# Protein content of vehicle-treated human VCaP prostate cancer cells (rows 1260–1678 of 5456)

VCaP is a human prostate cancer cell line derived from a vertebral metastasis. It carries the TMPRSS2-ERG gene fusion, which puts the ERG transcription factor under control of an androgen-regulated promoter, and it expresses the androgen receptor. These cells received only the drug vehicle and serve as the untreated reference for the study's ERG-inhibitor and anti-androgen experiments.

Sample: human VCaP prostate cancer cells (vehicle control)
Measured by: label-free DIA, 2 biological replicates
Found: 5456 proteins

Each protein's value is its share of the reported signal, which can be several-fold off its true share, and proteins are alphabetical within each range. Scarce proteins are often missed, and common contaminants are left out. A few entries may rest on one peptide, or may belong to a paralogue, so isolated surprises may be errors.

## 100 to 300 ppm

| Gene name | Protein id | Protein |
| --- | --- | --- |
| AACS | Q86V21 | Acetoacetyl-CoA synthetase |
| AARS2 | Q5JTZ9 | Alanine--tRNA ligase, mitochondrial |
| ABCF1 | Q8NE71 | ATP-binding cassette sub-family F member 1 |
| ABHD10 | Q9NUJ1 | Palmitoyl-protein thioesterase ABHD10, mitochondrial |
| ACOT7 | O00154 | Cytosolic acyl coenzyme A thioester hydrolase |
| ACSM3 | Q53FZ2 | Acyl-coenzyme A synthetase ACSM3, mitochondrial |
| ACTL6A | O96019 | Actin-like protein 6A |
| ACY1 | Q03154 | Aminoacylase-1 |
| ADI1 | Q9BV57 | Acireductone dioxygenase |
| ADRM1 | Q16186 | Proteasomal ubiquitin receptor ADRM1 |
| ADSL | P30566 | Adenylosuccinate lyase |
| ADSS2 | P30520 | Adenylosuccinate synthetase isozyme 2 |
| AFDN | P55196 | Afadin |
| AFG3L2 | Q9Y4W6 | Mitochondrial inner membrane m-AAA protease component AFG3L2 |
| AHCYL1/AHCYL2 | O43865 | S-adenosylhomocysteine hydrolase-like protein 1 |
| AIMP2 | Q13155 | Aminoacyl tRNA synthase complex-interacting multifunctional protein 2 |
| ALDH3A2 | P51648 | Aldehyde dehydrogenase family 3 member A2 |
| ALDH5A1 | P51649 | Succinate-semialdehyde dehydrogenase, mitochondrial |
| ANXA6 | P08133 | Annexin A6 |
| AP1G1 | O43747 | AP-1 complex subunit gamma-1 |
| AP2A2/AP2A1 | O94973 | AP-2 complex subunit alpha-2 |
| AP2S1 | P53680 | AP-2 complex subunit sigma |
| APOO | Q9BUR5 | MICOS complex subunit MIC26 |
| APPL1 | Q9UKG1 | DCC-interacting protein 13-alpha |
| ARGLU1 | Q9NWB6 | Arginine and glutamate-rich protein 1 |
| ARPC1A | Q92747 | Actin-related protein 2/3 complex subunit 1A |
| ARPC1B | O15143 | Actin-related protein 2/3 complex subunit 1B |
| AS3MT | Q9HBK9 | Arsenite methyltransferase |
| ASB9 | Q96DX5 | Ankyrin repeat and SOCS box protein 9 |
| ASH2L | Q9UBL3 | Set1/Ash2 histone methyltransferase complex subunit ASH2 |
| ATAD3B | Q5T9A4 | ATPase family AAA domain-containing protein 3B |
| ATP6V1H | Q9UI12 | V-type proton ATPase subunit H |
| BAIAP2 | Q9UQB8 | BAR/IMD domain-containing adapter protein 2 |
| BDH1 | Q02338 | D-beta-hydroxybutyrate dehydrogenase, mitochondrial |
| BPNT2 | Q9NX62 | Golgi-resident adenosine 3',5'-bisphosphate 3'-phosphatase |
| BUD31 | P41223 | Protein BUD31 homolog |
| BZW1 | Q7L1Q6 | eIF5-mimic protein 2 |
| C1orf52 | Q8N6N3 | UPF0690 protein C1orf52 |
| CAD | P27708 | Multifunctional protein CAD |
| CAMK1 | Q14012 | Calcium/calmodulin-dependent protein kinase type 1 |
| CAPN1 | P07384 | Calpain-1 catalytic subunit |
| CCS | O14618 | Copper chaperone for superoxide dismutase |
| CD46 | P15529 | Membrane cofactor protein |
| CD47 | Q08722 | Leukocyte surface antigen CD47 |
| CDC37 | Q16543 | Hsp90 co-chaperone Cdc37 |
| CDV3 | Q9UKY7 | Protein CDV3 homolog |
| CEP85 | Q6P2H3 | Centrosomal protein of 85 kDa |
| CFAP20 | Q9Y6A4 | Cilia- and flagella-associated protein 20 |
| CGNL1 | Q0VF96 | Cingulin-like protein 1 |
| CHD4 | Q14839 | Chromodomain-helicase-DNA-binding protein 4 |
| CHMP4B | Q9H444 | Charged multivesicular body protein 4b |
| CLINT1 | Q14677 | Clathrin interactor 1 |
| CLPP | Q16740 | ATP-dependent Clp protease proteolytic subunit, mitochondrial |
| CLTB | P09497 | Clathrin light chain B |
| CNN2/CNN3 | Q99439 | Calponin-2 |
| CNPY2 | Q9Y2B0 | Protein canopy homolog 2 |
| COBLL1 | Q53SF7 | Cordon-bleu protein-like 1 |
| COPS2 | P61201 | COP9 signalosome complex subunit 2 |
| COPS5 | Q92905 | COP9 signalosome complex subunit 5 |
| COTL1 | Q14019 | Coactosin-like protein |
| CPD | O75976 | Carboxypeptidase D |
| CPT1A | P50416 | Carnitine O-palmitoyltransferase 1, liver isoform |
| CRKL | P46109 | Crk-like protein |
| CSDE1 | O75534 | Cold shock domain-containing protein E1 |
| CSNK2B | P67870 | Casein kinase II subunit beta |
| CTSL | P07711 | Procathepsin L |
| CTSZ | Q9UBR2 | Cathepsin Z |
| CYP51A1 | Q16850 | Lanosterol 14-alpha demethylase |
| DBN1 | Q16643 | Drebrin |
| DBNL | Q9UJU6 | Drebrin-like protein |
| DBT | P11182 | Lipoamide acyltransferase component of branched-chain alpha-keto acid dehydrogenase complex, mitochondrial |
| DCPS | Q96C86 | m7GpppX diphosphatase |
| DCTPP1 | Q9H773 | dCTP pyrophosphatase 1 |
| DDI2 | Q5TDH0 | Protein DDI1 homolog 2 |
| DKC1 | O60832 | H/ACA ribonucleoprotein complex subunit DKC1 |
| DNAJA2 | O60884 | DnaJ homolog subfamily A member 2 |
| DNAJB11 | Q9UBS4 | DnaJ homolog subfamily B member 11 |
| DOP1B | Q9Y3R5 | Protein DOP1B |
| DPP4 | P27487 | Dipeptidyl peptidase 4 |
| DPY30 | Q9C005 | Protein dpy-30 homolog |
| DR1 | Q01658 | Protein Dr1 |
| DYNLT1 | P63172 | Dynein light chain Tctex-type 1 |
| EBP | Q15125 | 3-beta-hydroxysteroid-Delta(8),Delta(7)-isomerase |
| ECI1 | P42126 | Enoyl-CoA delta isomerase 1, mitochondrial |
| EHMT1 | Q9H9B1 | Histone-lysine N-methyltransferase EHMT1 |
| EIF2A | Q9BY44 | Eukaryotic translation initiation factor 2A |
| EIF2B5 | Q13144 | Translation initiation factor eIF2B subunit epsilon |
| EIF2S2 | P20042 | Eukaryotic translation initiation factor 2 subunit 2 |
| EIF3F | O00303 | Eukaryotic translation initiation factor 3 subunit F |
| EIF5B | O60841 | Eukaryotic translation initiation factor 5B |
| EML4 | Q9HC35 | Echinoderm microtubule-associated protein-like 4 |
| ENAH | Q8N8S7 | Protein enabled homolog |
| EPCAM | P16422 | Epithelial cell adhesion molecule |
| ERLIN2 | O94905 | Erlin-2 |
| FAM120A | Q9NZB2 | Constitutive coactivator of PPAR-gamma-like protein 1 |
| FAM50A | Q14320 | Protein FAM50A |
| FLOT1 | O75955 | Flotillin-1 |
| FLOT2 | Q14254 | Flotillin-2 |
| FLT4 | P35916 | Vascular endothelial growth factor receptor 3 |
| FOXA1 | P55317 | Hepatocyte nuclear factor 3-alpha |
| FSTL1 | Q12841 | Follistatin-related protein 1 |
| FXYD3 | Q14802 | FXYD domain-containing ion transport regulator 3 |
| GALNT3 | Q14435 | Polypeptide N-acetylgalactosaminyltransferase 3 |
| GAMT | Q14353 | Guanidinoacetate N-methyltransferase |
| GARS1 | P41250 | Glycine--tRNA ligase |
| GBF1 | Q92538 | Golgi-specific brefeldin A-resistance guanine nucleotide exchange factor 1 |
| GDAP1 | Q8TB36 | Ganglioside-induced differentiation-associated protein 1 |
| GFM1 | Q96RP9 | Elongation factor G, mitochondrial |
| GLS | O94925 | Glutaminase kidney isoform, mitochondrial |
| GLYR1 | Q49A26 | Cytokine-like nuclear factor N-PAC |
| GNAI1 | P63096 | Guanine nucleotide-binding protein G(i) subunit alpha-1 |
| GNG12 | Q9UBI6 | Guanine nucleotide-binding protein G(I)/G(S)/G(O) subunit gamma-12 |
| GNL3 | Q9BVP2 | Guanine nucleotide-binding protein-like 3 |
| GNPNAT1 | Q96EK6 | Glucosamine 6-phosphate N-acetyltransferase |
| GOLPH3 | Q9H4A6 | Golgi phosphoprotein 3 |
| GOLT1B | Q9Y3E0 | Vesicle transport protein GOT1B |
| GPD2 | P43304 | Glycerol-3-phosphate dehydrogenase, mitochondrial |
| GPS1 | Q13098 | COP9 signalosome complex subunit 1 |
| GRB2 | P62993 | Growth factor receptor-bound protein 2 |
| GSTK1 | Q9Y2Q3 | Glutathione S-transferase kappa 1 |
| GSTZ1 | O43708 | Maleylacetoacetate isomerase |
| HDHD2 | Q9H0R4 | Haloacid dehalogenase-like hydrolase domain-containing protein 2 |
| HEBP1 | Q9NRV9 | Heme-binding protein 1 |
| HEXA | P06865 | Beta-hexosaminidase subunit alpha |
| HIBCH | Q6NVY1 | 3-hydroxyisobutyryl-CoA hydrolase, mitochondrial |
| HK2/HK1 | P52789 | Hexokinase-2 |
| HMGCS2 | P54868 | Hydroxymethylglutaryl-CoA synthase, mitochondrial |
| HNRNPH3 | P31942 | Heterogeneous nuclear ribonucleoprotein H3 |
| IDH3G | P51553 | Isocitrate dehydrogenase [NAD] subunit gamma, mitochondrial |
| IMPA1 | P29218 | Inositol monophosphatase 1 |
| IPO4 | Q8TEX9 | Importin-4 |
| ISOC1 | Q96CN7 | Isochorismatase domain-containing protein 1 |
| ITPA | Q9BY32 | Inosine triphosphate pyrophosphatase |
| KARS1 | Q15046 | Lysine--tRNA ligase |
| KDM3B | Q7LBC6 | Lysine-specific demethylase 3B |
| KHDRBS3 | O75525 | KH domain-containing, RNA-binding, signal transduction-associated protein 3 |
| KIAA1143 | Q96AT1 | Uncharacterized protein KIAA1143 |
| KPNA2 | P52292 | Importin subunit alpha-1 |
| KPNA4 | O00629 | Importin subunit alpha-3 |
| KYAT3 | Q6YP21 | Kynurenine--oxoglutarate transaminase 3 |
| LAD1 | O00515 | Ladinin-1 |
| LAMTOR5 | O43504 | Ragulator complex protein LAMTOR5 |
| LARS1 | Q9P2J5 | Leucine--tRNA ligase, cytoplasmic |
| LIN7A/LIN7C | O14910 | Protein lin-7 homolog A |
| LPP | Q93052 | Lipoma-preferred partner |
| LSM7 | Q9UK45 | U6 snRNA-associated Sm-like protein LSm7 |
| LYPLA2 | O95372 | Acyl-protein thioesterase 2 |
| MACF1 | Q9UPN3 | Microtubule-actin cross-linking factor 1, isoforms 1/2/3/4/5 |
| MAP2 | P11137 | Microtubule-associated protein 2 |
| MAPK1 | P28482 | Mitogen-activated protein kinase 1 |
| MARK3/MARK2/MARK1 | P27448 | MAP/microtubule affinity-regulating kinase 3 |
| MAT2B | Q9NZL9 | Methionine adenosyltransferase 2 subunit beta |
| MAVS | Q7Z434 | Mitochondrial antiviral-signaling protein |
| MBOAT7 | Q96N66 | Membrane-bound acylglycerophosphatidylinositol O-acyltransferase MBOAT7 |
| MCM2 | P49736 | DNA replication licensing factor MCM2 |
| MMAB | Q96EY8 | Corrinoid adenosyltransferase MMAB |
| MMUT | P22033 | Methylmalonyl-CoA mutase, mitochondrial |
| MOB1B/MOB1A | Q7L9L4 | MOB kinase activator 1B |
| MPI | P34949 | Mannose-6-phosphate isomerase |
| MRPL39 | Q9NYK5 | Large ribosomal subunit protein mL39 |
| MRPL4 | Q9BYD3 | Large ribosomal subunit protein uL4m |
| MRPL41 | Q8IXM3 | Large ribosomal subunit protein mL41 |
| MRPL45 | Q9BRJ2 | Large ribosomal subunit protein mL45 |
| MRPL50 | Q8N5N7 | Large ribosomal subunit protein mL50 |
| MRTO4 | Q9UKD2 | mRNA turnover protein 4 homolog |
| MTA2 | O94776 | Metastasis-associated protein MTA2 |
| MTHFS | P49914 | 5-formyltetrahydrofolate cyclo-ligase |
| MTPN | P58546 | Myotrophin |
| MYG1 | Q9HB07 | MYG1 exonuclease |
| MYL1 | P05976 | Myosin light chain 1/3, skeletal muscle isoform |
| MYO1B | O43795 | Unconventional myosin-Ib |
| NAA15 | Q9BXJ9 | N-alpha-acetyltransferase 15, NatA auxiliary subunit |
| NCDN | Q9UBB6 | Neurochondrin |
| NCOA5 | Q9HCD5 | Nuclear receptor coactivator 5 |
| NDUFA12 | Q9UI09 | NADH dehydrogenase [ubiquinone] 1 alpha subcomplex subunit 12 |
| NDUFA5 | Q16718 | NADH dehydrogenase [ubiquinone] 1 alpha subcomplex subunit 5 |
| NDUFA7 | O95182 | NADH dehydrogenase [ubiquinone] 1 alpha subcomplex subunit 7 |
| NDUFB11 | Q9NX14 | NADH dehydrogenase [ubiquinone] 1 beta subcomplex subunit 11, mitochondrial |
| NDUFB3 | O43676 | NADH dehydrogenase [ubiquinone] 1 beta subcomplex subunit 3 |
| NDUFB5 | O43674 | NADH dehydrogenase [ubiquinone] 1 beta subcomplex subunit 5, mitochondrial |
| NDUFB8 | O95169 | NADH dehydrogenase [ubiquinone] 1 beta subcomplex subunit 8, mitochondrial |
| NDUFC2 | O95298 | NADH dehydrogenase [ubiquinone] 1 subunit C2 |
| NDUFS4 | O43181 | NADH dehydrogenase [ubiquinone] iron-sulfur protein 4, mitochondrial |
| NHERF1 | O14745 | Na(+)/H(+) exchange regulatory cofactor NHE-RF1 |
| NHP2 | Q9NX24 | H/ACA ribonucleoprotein complex subunit 2 |
| NIBAN2 | Q96TA1 | Protein Niban 2 |
| NOP56 | O00567 | Nucleolar protein 56 |
| NOP58 | Q9Y2X3 | Nucleolar protein 58 |
| NPM3 | O75607 | Nucleoplasmin-3 |
| NPTN | Q9Y639 | Neuroplastin |
| NUDT5 | Q9UKK9 | ADP-sugar pyrophosphatase |
| NUFIP2 | Q7Z417 | FMR1-interacting protein NUFIP2 |
| NUP155 | O75694 | Nuclear pore complex protein Nup155 |
| OCIAD1 | Q9NX40 | OCIA domain-containing protein 1 |
| OPA1 | O60313 | Dynamin-like GTPase OPA1, mitochondrial |
| OSBP | P22059 | Oxysterol-binding protein 1 |
| OXSR1 | O95747 | Serine/threonine-protein kinase OSR1 |
| PABPN1 | Q86U42 | Polyadenylate-binding protein 2 |
| PAK4 | O96013 | Serine/threonine-protein kinase PAK 4 |
| PAPSS1 | O43252 | Bifunctional 3'-phosphoadenosine 5'-phosphosulfate synthase 1 |
| PAWR | Q96IZ0 | PRKC apoptosis WT1 regulator protein |
| PBLD | P30039 | Phenazine biosynthesis-like domain-containing protein |
| PDCD10 | Q9BUL8 | Programmed cell death protein 10 |
| PDCD5 | O14737 | Programmed cell death protein 5 |
| PDE12 | Q6L8Q7 | 2',5'-phosphodiesterase 12 |
| PDHX | O00330 | Pyruvate dehydrogenase protein X component, mitochondrial |
| PFKP | Q01813 | ATP-dependent 6-phosphofructokinase, platelet type |
| PGM2 | Q96G03 | Phosphopentomutase |
| PGRMC1 | O00264 | Membrane-associated progesterone receptor component 1 |
| PIGS | Q96S52 | GPI-anchor transamidase component PIGS |
| PLAA | Q9Y263 | Phospholipase A-2-activating protein |
| PLPBP | O94903 | Pyridoxal phosphate homeostasis protein |
| POLR2H | P52434 | DNA-directed RNA polymerases I, II, and III subunit RPABC3 |
| POR | P16435 | NADPH--cytochrome P450 reductase |
| PPIG | Q13427 | Peptidyl-prolyl cis-trans isomerase G |
| PPIH | O43447 | Peptidyl-prolyl cis-trans isomerase H |
| PPP2R5D | Q14738 | Serine/threonine-protein phosphatase 2A 56 kDa regulatory subunit delta isoform |
| PPP5C | P53041 | Serine/threonine-protein phosphatase 5 |
| PQBP1 | O60828 | Polyglutamine-binding protein 1 |
| PRKACA/PRKACB | P17612 | cAMP-dependent protein kinase catalytic subunit alpha |
| PRPF3 | O43395 | U4/U6 small nuclear ribonucleoprotein Prp3 |
| PRPF4 | O43172 | U4/U6 small nuclear ribonucleoprotein Prp4 |
| PRPSAP1/PRPSAP2 | Q14558 | Phosphoribosyl pyrophosphate synthase-associated protein 1 |
| PSMD14 | O00487 | 26S proteasome non-ATPase regulatory subunit 14 |
| PSMD8 | P48556 | 26S proteasome non-ATPase regulatory subunit 8 |
| PTPN11 | Q06124 | Tyrosine-protein phosphatase non-receptor type 11 |
| PYGB/PYGM/PYGL | P11216 | Glycogen phosphorylase, brain form |
| RAB21 | Q9UL25 | Ras-related protein Rab-21 |
| RAB27B | O00194 | Ras-related protein Rab-27B |
| RAD50 | Q92878 | DNA repair protein RAD50 |
| RAP1A | P62834 | Ras-related protein Rap-1A |
| RBM10 | P98175 | RNA-binding protein 10 |
| RBM17 | Q96I25 | Splicing factor 45 |
| RBX1 | P62877 | E3 ubiquitin-protein ligase RBX1 |
| RCN2 | Q14257 | Reticulocalbin-2 |
| RECQL | P46063 | ATP-dependent DNA helicase Q1 |
| RO60 | P10155 | RNA-binding protein RO60 |
| RPE | Q96AT9 | Ribulose-phosphate 3-epimerase |
| RPL36AL | Q969Q0 | Ribosomal protein eL42-like |
| RPS6KA4 | O75676 | Ribosomal protein S6 kinase alpha-4 |
| RRBP1 | Q9P2E9 | Ribosome-binding protein 1 |
| RTF1 | Q92541 | RNA polymerase-associated protein RTF1 homolog |
| SAMM50 | Q9Y512 | Sorting and assembly machinery component 50 homolog |
| SAR1A | Q9NR31 | Small COPII coat GTPase SAR1A |
| SARS1 | P49591 | Serine--tRNA ligase, cytoplasmic |
| SBDS | Q9Y3A5 | Ribosome maturation protein SBDS |
| SCAF4/SCAF8 | O95104 | SR-related and CTD-associated factor 4 |
| SCARB1 | Q8WTV0 | Scavenger receptor class B member 1 |
| SCRIB | Q14160 | Protein scribble homolog |
| SEC16A | O15027 | Protein transport protein Sec16A |
| SEC63 | Q9UGP8 | Translocation protein SEC63 homolog |
| SEPTIN8/SEPTIN6/SEPTIN11 | Q92599 | Septin-8 |
| SGSH | P51688 | N-sulphoglucosamine sulphohydrolase |
| SGTA | O43765 | Small glutamine-rich tetratricopeptide repeat-containing protein alpha |
| SH3GLB2 | Q9NR46 | Endophilin-B2 |
| SHPK | Q9UHJ6 | Sedoheptulokinase |
| SIGMAR1 | Q99720 | Sigma non-opioid intracellular receptor 1 |
| SIN3A | Q96ST3 | Paired amphipathic helix protein Sin3a |
| SLC25A10 | Q9UBX3 | Mitochondrial dicarboxylate carrier |
| SLC25A11 | Q02978 | Mitochondrial 2-oxoglutarate/malate carrier protein |
| SLC25A24 | Q6NUK1 | Mitochondrial adenyl nucleotide antiporter SLC25A24 |
| SLC35E1 | Q96K37 | Solute carrier family 35 member E1 |
| SMAP | O00193 | Small acidic protein |
| SMARCB1 | Q12824 | SWI/SNF-related matrix-associated actin-dependent regulator of chromatin subfamily B member 1 |
| SMC3 | Q9UQE7 | Structural maintenance of chromosomes protein 3 |
| SMPDL3A | Q92484 | Cyclic GMP-AMP phosphodiesterase SMPDL3A |
| SNRPC | P09234 | U1 small nuclear ribonucleoprotein C |
| SNX2 | O60749 | Sorting nexin-2 |
| SPCS3 | P61009 | Signal peptidase complex subunit 3 |
| SPINT2 | O43291 | Kunitz-type protease inhibitor 2 |
| SPR | P35270 | Sepiapterin reductase |
| SPTBN2 | O15020 | Spectrin beta chain, non-erythrocytic 2 |
| SRMS/MST1R/SRC/… | Q9H3Y6 | Tyrosine-protein kinase Srms |
| SRP68 | Q9UHB9 | Signal recognition particle subunit SRP68 |
| SRSF10 | O75494 | Serine/arginine-rich splicing factor 10 |
| STK24/STK25/STK26 | Q9Y6E0 | Serine/threonine-protein kinase 24 |
| STT3B | Q8TCJ2 | Dolichyl-diphosphooligosaccharide--protein glycosyltransferase subunit STT3B |
| STX12 | Q86Y82 | Syntaxin-12 |
| TCEA3 | O75764 | Transcription elongation factor A protein 3 |
| THEM6 | Q8WUY1 | Protein THEM6 |
| THOC1 | Q96FV9 | THO complex subunit 1 |
| THUMPD1 | Q9NXG2 | THUMP domain-containing protein 1 |
| TIMM13 | Q9Y5L4 | Mitochondrial import inner membrane translocase subunit Tim13 |
| TIPRL | O75663 | TIP41-like protein |
| TK1 | P04183 | Thymidine kinase, cytosolic |
| TM9SF4 | Q92544 | Transmembrane 9 superfamily member 4 |
| TMCO1 | Q9UM00 | Calcium load-activated calcium channel |
| TMED7 | Q9Y3B3 | Transmembrane emp24 domain-containing protein 7 |
| TMEM43 | Q9BTV4 | Transmembrane protein 43 |
| TMEM97 | Q5BJF2 | Sigma intracellular receptor 2 |
| TMX1 | Q9H3N1 | Thioredoxin-related transmembrane protein 1 |
| TMX2 | Q9Y320 | Thioredoxin-related transmembrane protein 2 |
| TOLLIP | Q9H0E2 | Toll-interacting protein |
| TPD52L2 | O43399 | Tumor protein D54 |
| TPM2 | P07951 | Tropomyosin beta chain |
| TPR | P12270 | Nucleoprotein TPR |
| TRMT10C | Q7L0Y3 | tRNA methyltransferase 10 homolog C |
| TSFM | P43897 | Elongation factor Ts, mitochondrial |
| TSN | Q15631 | Translin |
| TSTD1 | Q8NFU3 | Thiosulfate:glutathione sulfurtransferase |
| TXLNA | P40222 | Alpha-taxilin |
| TXNDC5 | Q8NBS9 | Thioredoxin domain-containing protein 5 |
| UAP1L1 | Q3KQV9 | UDP-N-acetylhexosamine pyrophosphorylase-like protein 1 |
| UBL5 | Q9BZL1 | Ubiquitin-like protein 5 |
| UFD1 | Q92890 | Ubiquitin recognition factor in ER-associated degradation protein 1 |
| UQCC2 | Q9BRT2 | Ubiquinol-cytochrome c reductase complex assembly factor 2 |
| UQCRB | P14927 | Cytochrome b-c1 complex subunit 7 |
| USO1 | O60763 | General vesicular transport factor p115 |
| USP39 | Q53GS9 | Ubiquitin carboxyl-terminal hydrolase 39 |
| UTRN | P46939 | Utrophin |
| VPS29 | Q9UBQ0 | Vacuolar protein sorting-associated protein 29 |
| VPS4A | Q9UN37 | Vacuolar protein sorting-associated protein 4A |
| WDR20 | Q8TBZ3 | WD repeat-containing protein 20 |
| XPO5 | Q9HAV4 | Exportin-5 |
| YES1/SRC/FYN | P07947 | Tyrosine-protein kinase Yes |
| YWHAH | Q04917 | 14-3-3 protein eta |
| ZC3HAV1 | Q7Z2W4 | Zinc finger CCCH-type antiviral protein 1 |
| ZFPL1 | O95159 | Zinc finger protein-like 1 |

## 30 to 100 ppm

| Gene | Protein id | Name |
| --- | --- | --- |
| ACAA1 | P09110 | 3-ketoacyl-CoA thiolase, peroxisomal |
| AP1G2 | O75843 | AP-1 complex subunit gamma-like 2 |
| APOOL | Q6UXV4 | MICOS complex subunit MIC27 |
| ARFGEF3 | Q5TH69 | Brefeldin A-inhibited guanine nucleotide-exchange protein 3 |
| ATF1/CREB1 | P18846 | Cyclic AMP-dependent transcription factor ATF-1 |
| ATP6V1E1 | P36543 | V-type proton ATPase subunit E 1 |
| BTF3L4 | Q96K17 | Transcription factor BTF3 homolog 4 |
| C11orf68 | Q9H3H3 | UPF0696 protein C11orf68 |
| CAB39 | Q9Y376 | Calcium-binding protein 39 |
| CCDC124 | Q96CT7 | Coiled-coil domain-containing protein 124 |
| CDC5L | Q99459 | Cell division cycle 5-like protein |
| CDK2 | P24941 | Cyclin-dependent kinase 2 |
| CDKN2AIP | Q9NXV6 | CDKN2A-interacting protein |
| CERS2 | Q96G23 | Ceramide synthase 2 |
| CISD2 | Q8N5K1 | CDGSH iron-sulfur domain-containing protein 2 |
| CLNS1A | P54105 | Methylosome subunit pICln |
| CNOT1 | A5YKK6 | CCR4-NOT transcription complex subunit 1 |
| CRISP3 | P54108 | Cysteine-rich secretory protein 3 |
| CST2 | P09228 | Cystatin-SA |
| CSTF3 | Q12996 | Cleavage stimulation factor subunit 3 |
| CTPS1 | P17812 | CTP synthase 1 |
| DENR | O43583 | Density-regulated protein |
| DIAPH1 | O60610 | Protein diaphanous homolog 1 |
| DYNC1I2 | Q13409 | Cytoplasmic dynein 1 intermediate chain 2 |
| ECE1 | P42892 | Endothelin-converting enzyme 1 |
| ECI2 | O75521 | Enoyl-CoA delta isomerase 2 |
| EIF2B4 | Q9UI10 | Translation initiation factor eIF2B subunit delta |
| EPS8L2 | Q9H6S3 | Epidermal growth factor receptor kinase substrate 8-like protein 2 |
| FBP2 | O00757 | Fructose-1,6-bisphosphatase isozyme 2 |
| G3BP2 | Q9UN86 | Ras GTPase-activating protein-binding protein 2 |
| GATAD2B | Q8WXI9 | Transcriptional repressor p66-beta |
| GATD1 | Q8NB37 | Glutamine amidotransferase-like class 1 domain-containing protein 1 |
| GET3 | O43681 | ATPase GET3 |
| GOSR1 | O95249 | Golgi SNAP receptor complex member 1 |
| HCFC2/HCFC1 | Q9Y5Z7 | Host cell factor 2 |
| HSD17B10 | Q99714 | 3-hydroxyacyl-CoA dehydrogenase type-2 |
| LNPEP | Q9UIQ6 | Leucyl-cystinyl aminopeptidase |
| LONP1 | P36776 | Lon protease homolog, mitochondrial |
| MAP2K1 | Q02750 | Dual specificity mitogen-activated protein kinase kinase 1 |
| MAP7 | Q14244 | Ensconsin |
| MBNL1/MBNL2 | Q9NR56 | Muscleblind-like protein 1 |
| MOGS | Q13724 | Mannosyl-oligosaccharide glucosidase |
| MRPL23 | Q16540 | Large ribosomal subunit protein uL23m |
| MRPS28 | Q9Y2Q9 | Small ribosomal subunit protein bS1m |
| MRPS7 | Q9Y2R9 | Small ribosomal subunit protein uS7m |
| MYCBP | Q99417 | c-Myc-binding protein |
| NAA25 | Q14CX7 | N-alpha-acetyltransferase 25, NatB auxiliary subunit |
| NOLC1 | Q14978 | Nucleolar and coiled-body phosphoprotein 1 |
| NOP2 | P46087 | 28S rRNA (cytosine(4447)-C(5))-methyltransferase |
| NSDHL | Q15738 | Sterol-4-alpha-carboxylate 3-dehydrogenase, decarboxylating |
| NUP205 | Q92621 | Nuclear pore complex protein Nup205 |
| NUP214 | P35658 | Nuclear pore complex protein Nup214 |
| NUP43 | Q8NFH3 | Nucleoporin Nup43 |
| OGFR | Q9NZT2 | Opioid growth factor receptor |
| ORMDL3/ORMDL1 | Q8N138 | ORM1-like protein 3 |
| PACS1 | Q6VY07 | Phosphofurin acidic cluster sorting protein 1 |
| PAM16 | Q9Y3D7 | Mitochondrial import inner membrane translocase subunit TIM16 |
| PAPOLA/PAPOLB | P51003 | Poly(A) polymerase alpha |
| PBDC1 | Q9BVG4 | Protein PBDC1 |
| PCYOX1 | Q9UHG3 | Prenylcysteine oxidase 1 |
| PDS5A | Q29RF7 | Sister chromatid cohesion protein PDS5 homolog A |
| PELP1 | Q8IZL8 | Proline-, glutamic acid- and leucine-rich protein 1 |
| PES1 | O00541 | Pescadillo homolog |
| PGP | A6NDG6 | Glycerol-3-phosphate phosphatase |
| PKP3 | Q9Y446 | Plakophilin-3 |
| PNP | P00491 | Purine nucleoside phosphorylase |
| PPIL1 | Q9Y3C6 | Peptidyl-prolyl cis-trans isomerase-like 1 |
| PRPS1 | P60891 | Ribose-phosphate pyrophosphokinase 1 |
| PRUNE2 | Q8WUY3 | Protein prune homolog 2 |
| PUS7 | Q96PZ0 | Pseudouridylate synthase 7 homolog |
| RAB35 | Q15286 | Ras-related protein Rab-35 |
| RAD18 | Q9NS91 | E3 ubiquitin-protein ligase RAD18 |
| RAE1 | P78406 | mRNA export factor RAE1 |
| RGPD3/RGPD2/RGPD8/… | A6NKT7 | RanBP2-like and GRIP domain-containing protein 3 |
| RNPS1 | Q15287 | RNA-binding protein with serine-rich domain 1 |
| RPA3 | P35244 | Replication protein A 14 kDa subunit |
| RPS6KA3 | P51812 | Ribosomal protein S6 kinase alpha-3 |
| RRM2 | P31350 | Ribonucleoside-diphosphate reductase subunit M2 |
| S100A10 | P60903 | Protein S100-A10 |
| SARM1 | Q6SZW1 | NAD(+) hydrolase SARM1 |
| SF3B4 | Q15427 | Splicing factor 3B subunit 4 |
| SFXN2 | Q96NB2 | Sideroflexin-2 |
| SLC12A2 | P55011 | Solute carrier family 12 member 2 |
| SLC12A7 | Q9Y666 | Solute carrier family 12 member 7 |
| SMARCA5 | O60264 | SWI/SNF-related matrix-associated actin-dependent regulator of chromatin subfamily A member 5 |
| SPPL2A | Q8TCT8 | Signal peptide peptidase-like 2A |
| THYN1 | Q9P016 | Thymocyte nuclear protein 1 |
| TLN2/TLN1 | Q9Y4G6 | Talin-2 |
| TMEM109 | Q9BVC6 | Voltage-gated monoatomic cation channel TMEM109 |
| TMEM41B | Q5BJD5 | Transmembrane protein 41B |
| TMPRSS2 | O15393 | Transmembrane protease serine 2 |
| TRIR | Q9BQ61 | Telomerase RNA component interacting RNase |
| TSR1 | Q2NL82 | Pre-rRNA-processing protein TSR1 homolog |
| UBA6 | A0AVT1 | Ubiquitin-like modifier-activating enzyme 6 |
| UBQLN1 | Q9UMX0 | Ubiquilin-1 |
| UGP2 | Q16851 | UTP--glucose-1-phosphate uridylyltransferase |
| UQCC3 | Q6UW78 | Ubiquinol-cytochrome-c reductase complex assembly factor 3 |
| VAT1 | Q99536 | Synaptic vesicle membrane protein VAT-1 homolog |
| YARS2 | Q9Y2Z4 | Tyrosine--tRNA ligase, mitochondrial |
| YLPM1 | P49750 | YLP motif-containing protein 1 |
| ZC3H15 | Q8WU90 | Zinc finger CCCH domain-containing protein 15 |